Homo sapiens VAMP2, Vesicle-associated membrane protein 2 (entries 1 to 239 of 478)

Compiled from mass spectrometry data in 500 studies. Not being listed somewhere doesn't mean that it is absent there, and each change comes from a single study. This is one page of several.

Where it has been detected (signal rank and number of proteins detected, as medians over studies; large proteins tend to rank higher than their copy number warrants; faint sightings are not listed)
pheochromocytoma cells; no. 56 of 3600 (1 study)
temporal lobe; no. 110 of 3800 (1 study)
temporal cortex; no. 170 of 4800 (2 studies, 82 to 260)
amygdala; no. 110 of 1700 (1 study)
occipital cortex; no. 180 of 3800 (1 study)
prefrontal cortex; no. 220 of 5000 (2 studies, 91 to 340)
frontal cortex; no. 190 of 3700 (5 studies, 140 to 530)
parietal cortex; no. 200 of 3700 (1 study)
2-cell embryo; no. 290 of 6100 (1 study)
Purkinje cells; no. 220 of 3400 (1 study)
cerebral cortex; no. 320 of 5500 (5 studies, 98 to 1300)
brain parenchyma; no. 110 of 570 (1 study)
germinal vesicle oocytes; no. 350 of 6000 (1 study)
iPSC-derived midbrain dopaminergic neurons; no. 380 of 6800 (2 studies, 190 to 570)
hippocampus; no. 300 of 4100 (4 studies, 54 to 680)
substantia nigra; no. 350 of 4800 (3 studies, 220 to 360)
CA1 region of hippocampus; no. 370 of 5300 (1 study)
differentiated neural progenitor cells; no. 400 of 5900 (1 study)
entorhinal cortex; no. 390 of 4800 (1 study)
perirhinal cortex; no. 400 of 4900 (1 study)
middle temporal gyrus; no. 340 of 3200 (1 study)
brain; no. 420 of 4700 (5 studies, 140 to 620)
premotor cortex; no. 370 of 3700 (1 study)
paraganglioma; no. 360 of 3500 (1 study)
cerebellum; no. 370 of 3500 (4 studies, 50 to 1100)
melanoma tumor; no. 360 of 2700 (1 study)
olfactory bulb; no. 370 of 2700 (1 study)
blastocyst; no. 550 of 5800 (1 study)
high-grade glioma; no. 430 of 3500 (2 studies, 390 to 480)
retina; no. 480 of 4100 (2 studies, 260 to 700)
sensorimotor cortex; no. 470 of 3200 (1 study)
spinal cord; no. 240 of 820 (1 study)
adrenal gland; no. 650 of 5600 (2 studies, 440 to 850)
brain capillary; no. 180 of 390 (1 study)
patient-derived tumoroids; no. 760 of 6600 (1 study)
pancreatic islets; no. 690 of 5200 (2 studies, 590 to 780)
subplate; no. 280 of 830 (1 study)
thyroid; no. 510 of 2200 (1 study)
meninges; no. 550 of 2400 (1 study)
temporal artery; no. 740 of 4200 (1 study)
A375R cells; no. 870 of 5600 (1 study)
gingival fibroblasts (Homo sapiens with Human alphaherpesvirus 1); no. 860 of 5200 (1 study)
adrenal medulla; no. 590 of 2400 (1 study)
white matter; no. 540 of 2000 (6 studies, 260 to 650)
iPSC-derived cortical neurons; no. 910 of 5500 (2 studies, 520 to 1300)
frontal lobe; no. 670 of 3000 (1 study)
occipital artery; no. 840 of 4200 (1 study)
prostate; no. 900 of 4700 (2 studies, 500 to 1300)
mobilized peripheral blood CD34+ cells; no. 1200 of 8300 (1 study)
lentoid bodies; no. 1300 of 8700 (1 study)
medulla oblongata; no. 730 of 2900 (1 study)
cerebral arteries; no. 280 of 430 (1 study)
kidney organoids; no. 810 of 3500 (1 study)
143B cells; no. 930 of 4500 (1 study)
urinary bladder; no. 960 of 4600 (1 study)
SCC-25 cells; no. 810 of 3300 (1 study)
glioblastoma; no. 680 of 2300 (5 studies, 590 to 2300)
epiretinal membrane; no. 480 of 1200 (1 study)
glioblastoma tumor; no. 800 of 3100 (1 study)
leukemic stem/progenitor cells; no. 1300 of 7800 (1 study)
craniopharyngioma; no. 880 of 3600 (1 study)
H1299 cells; no. 1100 of 5700 (2 studies, 490 to 1700)
cerebral organoids; no. 1200 of 6800 (5 studies, 670 to 1900)
mitral valve; no. 800 of 3000 (1 study)
iPSC-derived macrophages; no. 1500 of 9100 (1 study)
articular chondrocytes; no. 1300 of 7200 (1 study)
Hs 766T cells; no. 830 of 2700 (1 study)
stratum corneum; no. 950 of 3500 (1 study)
retinal pigment epithelium; no. 1400 of 7100 (1 study)
semen; no. 680 of 1800 (1 study)
cholangiocytes; no. 1400 of 7500 (1 study)
glomeruli; no. 700 of 1900 (3 studies, 200 to 1100)
induced neurons; no. 1400 of 6700 (4 studies, 640 to 3100)
inner limiting membrane; no. 440 of 670 (1 study)
spleen; no. 1100 of 3200 (1 study)
thoracic aorta; no. 1600 of 6800 (1 study)
HSC-6 cells; no. 1100 of 3200 (1 study)
iPSC-derived astrocytes; no. 1600 of 6800 (3 studies, 1200 to 2800)
tonsil; no. 1100 of 3600 (2 studies, 1000 to 1300)
esophagus; no. 1500 of 6000 (1 study)
left ventricle myocardium; no. 990 of 2700 (1 study)
striatum; no. 560 of 840 (1 study)
glomerulus; no. 1100 of 2900 (2 studies, 830 to 1300)
trophectoderm stem cells; no. 1100 of 3000 (1 study)
anus; no. 1000 of 2600 (1 study)
RERF-LC-KJ cells; no. 1200 of 3300 (1 study)
H460 cells; no. 1600 of 6500 (1 study)
AsPC-1 cells; no. 1000 of 2500 (1 study)
cerebellar white matter; no. 620 of 890 (1 study)
cardiac organoids; no. 1500 of 5000 (2 studies, 1200 to 1800)
pancreatic neuroendocrine neoplasm; no. 1800 of 7000 (1 study)
meningioma; no. 980 of 2100 (1 study)
right ventricle myocardium; no. 1100 of 2600 (1 study)
skin organoid epidermis; no. 1800 of 7100 (1 study)
CD8+ T cells; no. 1100 of 2600 (1 study)
WPMY-1 cells; no. 1200 of 3100 (1 study)
HUVEC; no. 1400 of 4300 (3 studies, 710 to 4900)
interventricular septum; no. 1600 of 5400 (1 study)
HCT-15 cells; no. 1700 of 5900 (2 studies, 880 to 2400)
dermal fibroblasts; no. 1700 of 5800 (6 studies, 640 to 5300)
dermal microvascular endothelial cells; no. 1800 of 6500 (1 study)
PSN1 cells; no. 2100 of 8900 (1 study)
WI-38 cells; no. 1100 of 2500 (1 study)
iPSC-derived neurons; no. 1900 of 6900 (5 studies, 340 to 2600)
gastric cancer cell lines; no. 2000 of 7500 (1 study)
iPSC-derived retinal pigment epithelium; no. 2000 of 7600 (1 study)
thyroid gland; no. 1200 of 2800 (2 studies, 880 to 1500)
iPSC-derived midbrain progenitor cells; no. 1900 of 6700 (1 study)
breast; no. 1900 of 6600 (2 studies, 1200 to 2600)
memory T cells; no. 1700 of 5500 (1 study)
umbilical vein endothelial cells; no. 1800 of 5900 (3 studies, 1300 to 2300)
CD3+ T cells; no. 1300 of 3100 (1 study)
N/TERT-1 keratinocytes; no. 1900 of 6900 (1 study)
iPSC-derived dopaminergic neurons; no. 2200 of 8800 (1 study)
lung adenocarcinoma cells; no. 2000 of 7100 (2 studies, 760 to 3300)
heart; no. 1600 of 4200 (3 studies, 680 to 1900)
HMC3 cells; no. 2200 of 8200 (1 study)
HepG2 cells; no. 2000 of 6700 (7 studies, 580 to 4900)
blood neutrophils; no. 1500 of 4100 (5 studies, 1100 to 3100)
MO3.13 cells; no. 900 of 1300 (1 study)
DKFZ-BT66 cells; no. 1800 of 5700 (1 study)
bladder cancer cell lines; no. 1700 of 4900 (1 study)
Caki-1 cells; no. 1200 of 2200 (1 study)
tubulointerstitium; no. 900 of 1300 (1 study)
hepatocyte-like cells; no. 1400 of 3300 (1 study)
kidney tubules; no. 1800 of 5000 (1 study)
chronic lymphocytic leukemia cells; no. 1600 of 4000 (2 studies)
HPNE cells; no. 1800 of 4900 (1 study)
BxPC-3 cells; no. 1200 of 2400 (1 study)
brain organoids (Homo sapiens with Oropouche virus); no. 1900 of 5200 (1 study)
intestine; no. 1200 of 2200 (1 study)
pancreatic stroma; no. 1900 of 5300 (1 study)
Panc-1 cells; no. 2100 of 6600 (5 studies, 1200 to 2600)
Patu-T cells; no. 1400 of 2800 (1 study)
hCMEC/D3 cells; no. 1900 of 5500 (2 studies, 1600 to 2200)
22Rv1 cells; no. 1800 of 5000 (4 studies, 1200 to 2800)
CD8+ CAR-T cells; no. 2100 of 6400 (1 study)
DKFZ-BT40 cells; no. 2000 of 5600 (1 study)
MM.1S cells; no. 2200 of 6900 (4 studies, 1100 to 4600)
iPSC-derived cardiomyocytes; no. 2200 of 6500 (3 studies, 2000 to 2200)
HK-2 cells; no. 1800 of 4600 (2 studies, 960 to 2700)
skeletal muscle; no. 1700 of 4200 (3 studies, 1700 to 2600)
CFPAC-1 cells; no. 1300 of 2300 (1 study)
motor cortex; no. 1500 of 3000 (1 study)
WaGa cells (Homo sapiens with Merkel cell polyomavirus); no. 1700 of 4000 (1 study)
colon mucosa; no. 1700 of 3700 (2 studies, 1400 to 1900)
HCT116 cells; no. 2100 of 6000 (10 studies, middle half 1500 to 3400)
skin; no. 1700 of 3700 (3 studies, 1300 to 1700)
Tig120 fibroblasts; no. 1600 of 3500 (1 study)
SUIT-2 cells; no. 1400 of 2500 (1 study)
conventional CD4+ T cells; no. 1500 of 3000 (1 study)
AC16 cells; no. 2300 of 6500 (2 studies, 850 to 3700)
peripheral blood leukocytes; no. 1800 of 4100 (1 study)
foreskin fibroblasts; no. 2000 of 4800 (1 study)
jejunal mucosa; no. 2300 of 6400 (1 study)
Jurkat cells; no. 2300 of 6700 (8 studies, middle half 1800 to 4500)
HPAC cells; no. 1400 of 2400 (1 study)
naive T cells; no. 2100 of 5400 (1 study)
CD4+ CAR-T cells; no. 2100 of 5100 (1 study)
HPAF-II cells; no. 1800 of 3800 (2 studies, 1400 to 2200)
jejunal enteroids; no. 2400 of 6700 (1 study)
HPDE cells; no. 1500 of 2500 (1 study)
COR-L24 cells; no. 2700 of 8500 (1 study)
regulatory T cells; no. 1700 of 3100 (1 study)
UM-UC-3 cells; no. 2100 of 5200 (1 study)
A375 cells; no. 2300 of 5900 (4 studies, 1100 to 4100)
HEK293T cells; no. 2400 of 6300 (19 studies, middle half 1400 to 3600)
mesenchymal stem cells; no. 2600 of 7500 (1 study)
Capan-2 cells; no. 1800 of 3700 (2 studies, 1400 to 2300)
Huh1 cells; no. 2300 of 5900 (2 studies, 2200 to 2500)
A549 cells; no. 2700 of 7900 (11 studies, middle half 1900 to 4000)
ABC-1 cells; no. 1800 of 3300 (1 study)
MIA PaCa-2 cells; no. 2200 of 5100 (5 studies, 1300 to 4000)
HepaRG cells; no. 1500 of 2200 (1 study)
mature monocyte-derived dendritic cells (Homo sapiens with human herpesvirus 2); no. 1900 of 3800 (1 study)
neural stem cells; no. 2900 of 8400 (2 studies, 1700 to 4000)
kidney; no. 1700 of 2700 (2 studies, 1300 to 2100)
SK-N-BE(2)-C cells; no. 2200 of 4700 (1 study)
MCF10A cells; no. 2800 of 7300 (4 studies, 1600 to 5000)
fibroblastic foci; no. 1700 of 2700 (1 study)
exocrine pancreas; no. 2500 of 5800 (2 studies, 1800 to 3200)
A2780 cells; no. 2900 of 7600 (2 studies, 2600 to 3100)
ovarian carcinoma; no. 2200 of 4400 (1 study)
exocrine pancreas parenchyma; no. 2500 of 5900 (1 study)
iPSC-derived microglia; no. 2700 of 6700 (2 studies, 1300 to 4100)
colon; no. 2000 of 3500 (2 studies, 870 to 3100)
Merkel cell carcinoma xenograft tumor (Homo sapiens with Mus musculus); no. 3400 of 11000 (1 study)
jejunal enterocytes; no. 2600 of 6200 (1 study)
HMy2.C1R cells; no. 3000 of 7700 (1 study)
liver; no. 2300 of 4800 (7 studies, 1400 to 2900)
fibroblasts (Homo sapiens with human cytomegalovirus); no. 2800 of 6600 (1 study)
Ramos cells; no. 2800 of 6600 (3 studies, 2700 to 2800)
pluripotent stem cells; no. 2600 of 5600 (1 study)
cortical plate; no. 1700 of 2600 (1 study)
SW1463 cells; no. 3200 of 8600 (1 study)
breast tumor; no. 2300 of 4600 (3 studies, 2200 to 2900)
small airway; no. 1800 of 2600 (1 study)
CD4+ T cells; no. 3000 of 7700 (3 studies, 1100 to 3700)
hepatic progenitor cells; no. 2000 of 3400 (1 study)
kidney tubular epithelial cells; no. 3300 of 9200 (1 study)
neutrophils; no. 2000 of 3200 (1 study)
Ishikawa cells; no. 2900 of 6800 (1 study)
TT cells; no. 3100 of 8100 (1 study)
naive pluripotent stem cells; no. 2300 of 4300 (1 study)
neural stem cell spheroids; no. 1800 of 2600 (1 study)
HFFF-TERT fibroblasts (Homo sapiens with human cytomegalovirus); no. 2700 of 5800 (1 study)
ovarian tumor; no. 3200 of 8100 (2 studies, 1700 to 4800)
adipose tissue mast cells; no. 2000 of 3000 (1 study)
SK-MEL-239 cells; no. 2500 of 4700 (1 study)
A673 cells; no. 2900 of 6300 (1 study)
HMEC-1 cells; no. 2100 of 3300 (1 study)
NCI-H2030 cells; no. 2900 of 6200 (1 study)
MOLT-4 cells; no. 2800 of 5600 (2 studies, 2600 to 2900)
thymus; no. 2000 of 3100 (1 study)
DLD-1 cells; no. 3600 of 9300 (2 studies, 1300 to 5800)
KURAMOCHI cells; no. 2700 of 5100 (1 study)
BEAS-2B cells; no. 2700 of 5100 (2 studies, 1100 to 4300)
skin mast cells; no. 2000 of 2900 (1 study)
bone marrow plasma cells; no. 2400 of 3900 (1 study)
cortical organoids; no. 2600 of 4900 (2 studies, 2500 to 2700)
K562 cells; no. 3200 of 7000 (7 studies, 1700 to 5000)
MDA-MB-231 cells; no. 2900 of 6000 (10 studies, middle half 2700 to 3700)
kidney tubulointerstitium; no. 3100 of 6800 (1 study)
peripheral blood mononuclear cells; no. 2900 of 5500 (2 studies, 2600 to 3200)
LP-1 cells; no. 3500 of 8100 (1 study)
monocytes; no. 2400 of 3900 (1 study)
HEK293 cells; no. 3300 of 7100 (17 studies, middle half 2600 to 3600)
BeWo b30 cells; no. 2500 of 4000 (1 study)
BE(2)-C cells; no. 3400 of 7400 (1 study)
OPM-2 cells; no. 3600 of 8100 (1 study)
SW480 cells; no. 3200 of 6500 (3 studies, 2500 to 5200)
colorectal tumor; no. 4000 of 10000 (1 study)
Ewing sarcoma xenograft tumors (Homo sapiens with Mus musculus); no. 3000 of 5600 (1 study)
1321N1 cells; no. 4200 of 11000 (1 study)
Hs 578T cells; no. 3100 of 5500 (1 study)
lung tumor; no. 3100 of 5700 (2 studies, 2200 to 4000)
T47D cells; no. 2900 of 4800 (1 study)
acute myeloid leukemia cells; no. 2800 of 4300 (1 study)
bone marrow stromal stem cells; no. 2600 of 3700 (1 study)